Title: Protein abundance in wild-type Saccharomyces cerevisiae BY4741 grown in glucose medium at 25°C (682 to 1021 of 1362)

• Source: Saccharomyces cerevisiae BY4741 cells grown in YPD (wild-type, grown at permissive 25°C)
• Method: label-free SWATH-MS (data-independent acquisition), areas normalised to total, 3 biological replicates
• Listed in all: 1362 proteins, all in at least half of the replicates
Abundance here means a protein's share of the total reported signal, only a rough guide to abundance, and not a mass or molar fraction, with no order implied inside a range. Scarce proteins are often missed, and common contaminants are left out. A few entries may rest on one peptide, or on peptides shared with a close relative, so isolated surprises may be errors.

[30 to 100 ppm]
ARS-binding factor 2, mitochondrial (ABF2) [Q02486]; tRNA(Thr) (cytosine(32)-N(3))-methyltransferase (ABP140) [Q08641]; Phosphoribosylaminoimidazole carboxylase (ADE2) [P21264]; Protein AIM2 (AIM2) [P39721]; Protein AIM7 (AIM7) [Q12156]; Palmitoyltransferase AKR1 (AKR1) [P39010]; Aldehyde dehydrogenase 5, mitochondrial (ALD5) [P40047]; Lysophospholipid acyltransferase (ALE1) [Q08548]; Dol-P-Man:Man(7)GlcNAc(2)-PP-Dol alpha-1,6-mannosyltransferase (ALG12) [P53730]; AMP deaminase (AMD1) [P15274]; Mannan polymerase II complex ANP1 subunit (ANP1) [P32629]; Actin patches distal protein 1 (APD1) [P38281]; AP-3 complex subunit beta (APL6) [P46682]; Actin-related protein 2/3 complex subunit 3 (ARC18) [Q05933]; N-terminal acetyltransferase A complex catalytic subunit ARD1 (ARD1) [P07347]; L-asparaginase 1 (ASP1) [P38986].
Autophagy-related protein 27 (ATG27) [P46989]; Protein ATP11, mitochondrial (ATP11) [P32453]; ATP synthase subunit gamma, mitochondrial (ATP3) [P38077]; ATP synthase subunit 5, mitochondrial (ATP5) [P09457]; Leu/Val/Ile amino-acid permease (BAP2) [P38084]; Proteasome activator BLM10 (BLM10) [P43583]; Nicotinate-nucleotide pyrophosphorylase [carboxylating] (BNA6) [P43619]; BolA-like protein 2 (BOL2) [P53082]; Phosphopantetheine adenylyltransferase (CAB4) [P53332]; F-actin-capping protein subunit beta (CAP2) [P13517]; Cytochrome c peroxidase, mitochondrial (CCP1) [P00431]; T-complex protein 1 subunit epsilon (CCT5) [P40413]; Thymidylate synthase (CDC21) [P06785]; Hsp90 co-chaperone Cdc37 (CDC37) [P06101]; General negative regulator of transcription subunit 1 (CDC39) [P25655]; Cell division control protein 42 (CDC42) [P19073].
Phosphatidate cytidylyltransferase (CDS1) [P38221]; Cytoplasmic export protein 1 (CEX1) [Q12453]; CDP-diacylglycerol--serine O-phosphatidyltransferase (CHO1) [P08456]; Casein kinase II subunit alpha' (CKA2) [P19454]; Calcineurin subunit B (CNB1) [P25296]; Cytochrome b-c1 complex subunit 1, mitochondrial (COR1) [P07256]; Cholinephosphotransferase 1 (CPT1) [P17898]; Coronin-like protein (CRN1) [Q06440]; Phosphatidylinositol transfer protein CSR1 (CSR1) [Q06705]; Cu(2+) suppressing and bleomycin sensitive protein 1 (CUB1) [Q08977]; Mannosyl-oligosaccharide glucosidase (CWH41) [P53008]; Cytochrome b5 (CYB5) [P40312]; Presequence protease, mitochondrial (CYM1) [P32898]; m7GpppX diphosphatase (DCS1) [Q06151]; Dynamin-related protein DNM1 (DNM1) [P54861]; Protein DOP1 (DOP1) [Q03921].
Peroxiredoxin DOT5 (DOT5) [P40553]; Sphingosine-1-phosphate lyase (DPL1) [Q05567]; Urea amidolyase (DUR1,2) [P32528]; tRNA-dihydrouridine(47) synthase [NAD(P)(+)] (DUS3) [Q06053]; Deoxyuridine 5'-triphosphate nucleotidohydrolase (DUT1) [P33317]; rRNA-processing protein EBP2 (EBP2) [P36049]; Protein-lysine N-methyltransferase EFM5 (EFM5) [P53200]; Transcription elongation factor 1 (ELF1) [P36053]; Fatty acid elongase 3 (ELO3) [P40319]; Elongator complex protein 2 (ELP2) [P42935]; ER membrane protein complex subunit 1 (EMC1) [P25574]; ER membrane protein complex subunit 2 (EMC2) [P47133]; Ribosomal RNA small subunit methyltransferase NEP1 (EMG1) [Q06287]; Putative glucokinase-2 (EMI2) [Q04409]; Transmembrane 9 superfamily member 1 (EMP70) [P32802]; Sodium/potassium exporting P-type ATPase 5 (ENA5) [Q12691].
ER-retained PMA1-suppressing protein 1 (EPS1) [P40557]; Ribosome biogenesis protein ERB1 (ERB1) [Q04660]; Sterol-4-alpha-carboxylate 3-dehydrogenase ERG26, decarboxylating (ERG26) [P53199]; 3-keto-steroid reductase ERG27 (ERG27) [Q12452]; Delta(24(24(1)))-sterol reductase ERG4 (ERG4) [P25340]; C-22 sterol desaturase ERG5 (ERG5) [P54781]; Protein ERP2 (ERP2) [P39704]; Endoplasmic reticulum vesicle protein 25 (ERV25) [P54837]; ER-derived vesicles protein ERV29 (ERV29) [P53337]; Enoyl-[acyl-carrier-protein] reductase, mitochondrial (ETR1) [P38071]; Glucan 1,3-beta-glucosidase I/II (EXG1) [P23776]; Iron transport multicopper oxidase FET5 (FET5) [P43561]; FK506-binding protein 1 (FPR1) [P20081]; Sideroflexin FSF1 (FSF1) [Q12029]; Plasma membrane iron permease (FTR1) [P40088]; Serine/arginine (SR)-type shuttling mRNA binding protein GBP2 (GBP2) [P25555].
tRNA (adenine(58)-N(1))-methyltransferase non-catalytic subunit TRM6 (GCD10) [P41814]; Translation initiation factor eIF2B subunit beta (GCD7) [P32502]; Translation initiation factor eIF2B subunit alpha (GCN3) [P14741]; ADP-ribosylation factor GTPase-activating protein GCS1 (GCS1) [P35197]; Guanosine-diphosphatase (GDA1) [P32621]; Golgi to ER traffic protein 4 (GET4) [Q12125]; ADP-ribosylation factor-binding protein GGA2 (GGA2) [P38817]; Prefoldin subunit 5 (GIM5) [Q04493]; Zinc finger protein GIS2 (GIS2) [P53849]; Glyoxalase I (GLO1) [P50107]; ADP-ribosylation factor GTPase-activating protein GLO3 (GLO3) [P38682]; Glucosamine 6-phosphate N-acetyltransferase (GNA1) [P43577]; Glycogen phosphorylase (GPH1) [P06738]; NADPH-dependent methylglyoxal reductase GRE2 (GRE2) [Q12068]; Glutaredoxin-1 (GRX1) [P25373]; Monothiol glutaredoxin-3 (GRX3) [Q03835].
Glutathione synthetase GSH2 (GSH2) [Q08220]; Glutathione S-transferase 1 (GTT1) [P40582]; ATP-dependent RNA helicase HCA4 (HCA4) [P20448]; Eukaryotic translation initiation factor 3 subunit J (HCR1) [Q05775]; Heterogeneous nuclear rnp K-like protein 2 (HEK2) [P38199]; Oxygen-dependent coproporphyrinogen-III oxidase (HEM13) [P11353]; Ferrochelatase, mitochondrial (HEM15) [P16622]; Histidine biosynthesis trifunctional protein (HIS4) [P00815]; Histidinol-phosphate aminotransferase (HIS5) [P07172]; High mobility group protein 1 (HMO1) [Q03973]; 30 kDa heat shock protein (HSP30) [P25619]; High-affinity glucose transporter HXT2 (HXT2) [P23585]; High-affinity hexose transporter HXT7 (HXT7) [P39004]; Inclusion body clearance protein IML2 (IML2) [P47031]; Polyphosphatidylinositol phosphatase INP53 (INP53) [Q12271]; ISWI chromatin-remodeling complex ATPase ISW1 (ISW1) [P38144].
Importin subunit beta-2 (KAP104) [P38217]; Importin beta-like protein KAP120 (KAP120) [Q02932]; Importin beta-like protein KAP122 (KAP122) [P32767]; Importin subunit beta-1 (KAP95) [Q06142]; Inositol phosphorylceramide synthase regulatory subunit KEI1 (KEI1) [Q06346]; Kelch repeat-containing protein 3 (KEL3) [Q08979]; Dihydrolipoyllysine-residue succinyltransferase component of 2-oxoglutarate dehydrogenase complex, mitochondrial (KGD2) [P19262]; Beta-glucan synthesis-associated protein KRE6 (KRE6) [P32486]; Serine palmitoyltransferase 2 (LCB2) [P40970]; La protein homolog (LHP1) [P33399]; Heat shock protein 70 homolog LHS1 (LHS1) [P36016]; 60S ribosomal subunit assembly/export protein LOC1 (LOC1) [P43586]; LSM1-LSM7 complex subunit LSM1 (LSM1) [P47017]; Saccharopine dehydrogenase [NAD(+), L-lysine-forming] (LYS1) [P38998]; Homoaconitase, mitochondrial (LYS4) [P49367]; Metacaspase-1 (MCA1) [Q08601].
Ubiquitin-like protein MDY2 (MDY2) [Q12285]; Mitochondrial intermembrane space import and assembly protein 40 (MIA40) [P36046]; Post-transcriptional regulator MKT1 (MKT1) [P40850]; Myosin light chain 1 (MLC1) [P53141]; Protein MLP1 (MLP1) [Q02455]; Mannan polymerase complexes subunit MNN9 (MNN9) [P39107]; Uncharacterized protein MRP8 (MRP8) [P35719]; Putative aldehyde dehydrogenase-like protein YHR039C (MSC7) [P38694]; Protein MSN5 (MSN5) [P52918]; ATP-dependent RNA helicase MSS116, mitochondrial (MSS116) [P15424]; Peptide methionine sulfoxide reductase (MXR1) [P40029]; Myosin-2 (MYO2) [P19524]; ATP-dependent helicase NAM7 (NAM7) [P30771]; NET1-associated nuclear protein 1 (NAN1) [Q02931]; Probable 26S proteasome regulatory subunit p28 (NAS6) [P50086]; Nucleoporin NDC1 (NDC1) [P32500].
NifU-like protein, mitochondrial (NFU1) [P32860]; 60S ribosome subunit biogenesis protein NIP7 (NIP7) [Q08962]; Omega-amidase NIT3 (NIT3) [P49954]; Nucleolar complex protein 2 (NOC2) [P39744]; Nucleolar complex-associated protein 3 (NOC3) [Q07896]; rRNA 2'-O-methyltransferase fibrillarin (NOP1) [P15646]; Nucleolar protein 58 (NOP58) [Q12499]; Nucleoporin NUP133 (NUP133) [P36161]; Nucleoporin NUP159 (NUP159) [P40477]; Nucleus-vacuole junction protein 2 (NVJ2) [Q06833]; Mitochondrial oxaloacetate transport protein (OAC1) [P32332]; Acyl-CoA desaturase 1 (OLE1) [P21147]; Dolichyl-diphosphooligosaccharide--protein glycosyltransferase subunit 1 (OST1) [P41543]; Actin cytoskeleton-regulatory complex protein PAN1 (PAN1) [P32521]; 2-dehydropantoate 2-reductase (PAN5) [P38787]; Oxalate--CoA ligase (PCS60) [P38137].
ATP-dependent permease PDR12 (PDR12) [Q02785]; Peroxisomal membrane protein PMP27 (PEX11) [Q12462]; Profilin (PFY1) [P07274]; 4-nitrophenylphosphatase (PHO13) [P19881]; Repressible alkaline phosphatase (PHO8) [P11491]; Lon protease homolog, mitochondrial (PIM1) [P36775]; CDP-diacylglycerol--inositol 3-phosphatidyltransferase (PIS1) [P06197]; Lysophospholipase 1 (PLB1) [P39105]; rDNA transcriptional regulator POL5 (POL5) [P39985]; Serine/threonine-protein phosphatase T (PPT1) [P53043]; Cerevisin (PRB1) [P09232]; Carboxypeptidase Y (PRC1) [P00729]; Saccharolysin (PRD1) [P25375]; Proteasome subunit beta type-4 (PRE1) [P22141]; Probable proteasome subunit alpha type-7 (PRE10) [P21242]; Proteasome subunit beta type-5 (PRE2) [P30656].
Proteasome subunit beta type-7 (PRE4) [P30657]; Glutamate 5-kinase (PRO1) [P32264]; Protein phosphatase 2C homolog 2 (PTC2) [P39966]; Peptide transporter PTR2 (PTR2) [P32901]; Nuclear and cytoplasmic polyadenylated RNA-binding protein PUB1 (PUB1) [P32588]; Multisubstrate pseudouridine synthase 7 (PUS7) [Q08647]; Pyruvate carboxylase 1 (PYC1) [P11154]; Quinidine resistance protein 2 (QDR2) [P40474]; Glutamine-dependent NAD(+) synthetase (QNS1) [P38795]; DNA-binding protein RAP1 (RAP1) [P11938]; Respiratory supercomplex factor 2, mitochondrial (RCF2) [P53721]; Rho GDP-dissociation inhibitor (RDI1) [Q12434]; Thiosulfate:glutathione sulfurtransferase (RDL1) [Q12305]; DNA-directed RNA polymerase III subunit RPC2 (RET1) [P22276]; Coatomer subunit delta (RET2) [P43621]; Coatomer subunit zeta (RET3) [P53600].
Replication factor A protein 1 (RFA1) [P22336]; Single-stranded DNA-binding protein RIM1, mitochondrial (RIM1) [P32445]; DNA-directed RNA polymerases I, II, and III subunit RPABC5 (RPB10) [P22139]; DNA-directed RNA polymerases I, II, and III subunit RPABC3 (RPB8) [P20436]; Large ribosomal subunit protein eL21B (RPL21B) [Q12672]; Large ribosomal subunit protein eL24A (RPL24A) [P04449]; Large ribosomal subunit protein eL31B (RPL31B) [P0C2H9]; Large ribosomal subunit protein eL36A (RPL36A) [P05745]; Large ribosomal subunit protein eL36B (RPL36B) [O14455]; Large ribosomal subunit protein eL37A (RPL37A) [P49166]; Large ribosomal subunit protein eL37B (RPL37B) [P51402]; Large ribosomal subunit protein uL4A (RPL4A) [P10664]; Large ribosomal subunit protein uL6B (RPL9B) [P51401]; 26S proteasome regulatory subunit RPN5 (RPN5) [Q12250]; 26S proteasome regulatory subunit RPN7 (RPN7) [Q06103]; Large ribosomal subunit protein P1A (RPP1A) [P05318].
Small ribosomal subunit protein uS2B (RPS0B) [P46654]; Small ribosomal subunit protein eS21A (RPS21A) [P0C0V8]; Small ribosomal subunit protein eS21B (RPS21B) [Q3E754]; Small ribosomal subunit protein uS14B (RPS29B) [P41058]; 26S proteasome regulatory subunit 6B homolog (RPT3) [P33298]; 26S proteasome subunit RPT4 (RPT4) [P53549]; 26S proteasome regulatory subunit 8 homolog (RPT6) [Q01939]; Ribosome assembly protein RRB1 (RRB1) [Q04225]; ATP-dependent rRNA helicase RRP3 (RRP3) [P38712]; E3 ubiquitin-protein ligase RSP5 (RSP5) [P39940]; RNA polymerase-associated protein RTF1 (RTF1) [P53064]; Retrograde regulation protein 2 (RTG2) [P32608]; Reduced viability upon starvation protein 161 (RVS161) [P25343]; S-adenosylmethionine synthase 2 (SAM2) [P19358]; Protein transport protein SBH2 (SBH2) [P52871]; Single-stranded nucleic acid-binding protein (SBP1) [P10080].
Probable family 17 glucosidase SCW4 (SCW4) [P53334]; Protein phosphatase 1 regulatory subunit SDS22 (SDS22) [P36047]; Signal peptidase complex catalytic subunit SEC11 (SEC11) [P15367]; Phosphoserine phosphatase (SER2) [P42941]; D-3-phosphoglycerate dehydrogenase 2 (SER33) [P40510]; Protein SEY1 (SEY1) [Q99287]; SED5-binding protein 3 (SFB3) [P38810]; Phosphatidylinositol transfer protein SFH5 (SFH5) [P47008]; Protein transport protein SFT2 (SFT2) [P38166]; Outer spore wall assembly protein SHE10 (SHE10) [P53075]; Protein SLA2 (SLA2) [P33338]; Sorting nexin-3 (SNX3) [Q08826]; 27S pre-rRNA (guanosine(2922)-2'-O)-methyltransferase (SPB1) [P25582]; Signal recognition particle receptor subunit alpha homolog (SRP101) [P32916]; Signal recognition particle subunit SRP14 (SRP14) [P38985]; Signal recognition particle subunit SRP68 (SRP68) [P38687].
Signal recognition particle subunit SRP72 (SRP72) [P38688]; Heat shock protein SSA3 (SSA3) [P09435]; Heat shock protein SSA4 (SSA4) [P22202]; Ribosome-associated molecular chaperone SSB1 (SSB1) [P11484]; ERAD-associated E3 ubiquitin-protein ligase DOA10 (SSM4) [P40318]; Protein SST2 (SST2) [P11972]; Pheromone alpha factor receptor (STE2) [P0CI39]; Nuclear cap-binding protein complex subunit 1 (STO1) [P34160]; Phosphatidylinositol 4-kinase STT4 (STT4) [P37297]; V-type proton ATPase subunit a, Golgi isoform (STV1) [P37296]; Styryl dye vacuolar localization protein 3 (SVL3) [Q03088]; Protein SVP26 (SVP26) [P38869]; Dolichyl-diphosphooligosaccharide--protein glycosyltransferase subunit SWP1 (SWP1) [Q02795]; Synchronized import protein 1 (SYO1) [Q07395]; Suppressor of yeast profilin deletion (SYP1) [P25623]; Valine/tyrosine/tryptophan amino-acid permease 1 (TAT1) [P38085].
Sterol esterase TGL1 (TGL1) [P34163]; Mitochondrial import inner membrane translocase subunit TIM23 (TIM23) [P32897]; Mitochondrial import inner membrane translocase subunit TIM44 (TIM44) [Q01852]; Mitochondrial import inner membrane translocase subunit TIM50 (TIM50) [Q02776]; Translation machinery-associated protein 22 (TMA22) [P47089]; Transmembrane 9 superfamily member 2 (TMN2) [Q04562]; Probable circularly permuted 1,3-beta-glucanase YJL171C (TOH1) [P46992]; Mitochondrial import receptor subunit TOM20 (TOM20) [P35180]; Prolyl 3,4-dihydroxylase TPA1 (TPA1) [P40032]; Tropomyosin-1 (TPM1) [P17536]; Trehalose synthase complex regulatory subunit TPS3 (TPS3) [P38426]; tRNA (guanine(26)-N(2))-dimethyltransferase, mitochondrial (TRM1) [P15565]; tRNA (guanosine(18)-2'-O)-methyltransferase (TRM3) [Q07527]; tRNA (guanine-N(7)-)-methyltransferase (TRM8) [Q12009]; tRNA (guanine-N(7)-)-methyltransferase non-catalytic subunit TRM82 (TRM82) [Q03774]; Multifunctional tryptophan biosynthesis protein (TRP3) [P00937].
Very-long-chain enoyl-CoA reductase (TSC13) [Q99190]; Tubulin alpha-3 chain (TUB3) [P09734]; Golgi apparatus membrane protein TVP18 (TVP18) [Q04767]; Ubiquitin-conjugating enzyme E2 13 (UBC13) [P52490]; Ubiquitin carboxyl-terminal hydrolase 6 (UBP6) [P43593]; E4 ubiquitin-protein ligase UFD2 (UFD2) [P54860]; Dihydroorotase (URA4) [P20051]; U3 small nucleolar RNA-associated protein 13 (UTP13) [Q05946]; U3 small nucleolar RNA-associated protein 20 (UTP20) [P35194]; U3 small nucleolar RNA-associated protein 25 (UTP25) [P40498]; Enolase-phosphatase E1 (UTR4) [P32626]; Mannan polymerase I complex VAN1 subunit (VAN1) [P23642]; Vacuolar calcium ion transporter (VCX1) [Q99385]; V-type proton ATPase subunit G (VMA10) [P48836]; V-type proton ATPase subunit e (VMA9) [Q3E7B6]; Vacuolar transporter chaperone complex subunit 4 (VTC4) [P47075].
Ankyrin repeat-containing protein YAR1 (YAR1) [P46683]; YAP1-binding protein 1 (YBP1) [P38315]; Uncharacterized transporter YBR287W (YBR287W) [P38355]; Casein kinase I homolog 2 (YCK2) [P23292]; Ankyrin repeat-containing protein YCR051W (YCR051W) [P25631]; UPF0587 protein YCR090C (YCR090C) [P25654]; Putative carboxymethylenebutenolidase (YDL086W) [Q07505]; Uncharacterized protein YDR476C (YDR476C) [Q03362]; Putative magnesium-dependent phosphatase YER134C (YER134C) [P40081]; Endoplasmic reticulum transmembrane protein 1 (YET1) [P35723]; Endoplasmic reticulum transmembrane protein 3 (YET3) [Q07451]; Putative uncharacterized oxidoreductase YGL039W (YGL039W) [P53183]; Protein YGP1 (YGP1) [P38616]; Uncharacterized protein YGR130C (YGR130C) [P53278]; Uncharacterized GTP-binding protein YGR210C (YGR210C) [P42942]; Uncharacterized isomerase YHI9 (YHI9) [P38765].
Citrate/oxoglutarate carrier protein (YHM2) [Q04013]; Uncharacterized oxidoreductase YIR035C (YIR035C) [P40579]; S-formylglutathione hydrolase (YJL068C) [P40363]; Uncharacterized protein YML079W (YML079W) [Q03629]; Uncharacterized membrane protein YML131W (YML131W) [Q03102]; Uncharacterized protein YMR178W (YMR178W) [Q03219]; Probable dipeptidyl peptidase 3 (YOL057W) [Q08225]; Oligomycin resistance ATP-dependent permease YOR1 (YOR1) [P53049]; Broad-specificity phosphatase YOR283W (YOR283W) [Q12040]; Serine/threonine-protein kinase YPK1 (YPK1) [P12688]; Protein YRO2 (YRO2) [P38079]; ADP-ribose pyrophosphatase (YSA1) [Q01976]; Protein ZEO1 (ZEO1) [Q08245]; Vacuolar zinc transporter ZRC1 (ZRC1) [P20107].

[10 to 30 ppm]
Probable electron transfer flavoprotein subunit alpha, mitochondrial (AIM45) [Q12480]; Alanine aminotransferase, mitochondrial (ALT1) [P52893]; Vacuolar serine-type carboxypeptidase ATG42 (ATG42) [P38109]; Probable kynurenine--oxoglutarate transaminase BNA3 (BNA3) [P47039]; Cell division control protein 10 (CDC10) [P25342]; RNA polymerase-associated protein CTR9 (CTR9) [P89105]; Mannan endo-1,6-alpha-mannosidase DCW1 (DCW1) [P36091]; Epsin-3 (ENT3) [P47160]; Glutathione peroxidase-like peroxiredoxin HYR1 (HYR1) [P40581]; Benzil reductase ((S)-benzoin forming) IRC24 (IRC24) [P40580]; Phosphoacetylglucosamine mutase (PCM1) [P38628]; Very-long-chain (3R)-3-hydroxyacyl-CoA dehydratase PHS1 (PHS1) [P40857]; Pore membrane protein of 33 kDa (POM33) [Q12164]; Serine/threonine-protein phosphatase PP2A-2 catalytic subunit (PPH22) [P23595]; mRNA 3'-end-processing protein RNA14 (RNA14) [P25298]; DNA-directed RNA polymerase II subunit RPB4 (RPB4) [P20433].
Protein SDS23 (SDS23) [P53172]; Coatomer subunit epsilon (SEC28) [P40509]; SWI5-dependent HO expression protein 4 (SHE4) [P51534]; Signal peptidase complex subunit 1 (SPC1) [P46965]; S-adenosyl-L-methionine-dependent tRNA 4-demethylwyosine synthase (TYW1) [Q08960]; Pre-mRNA-splicing factor URN1 (URN1) [Q06525].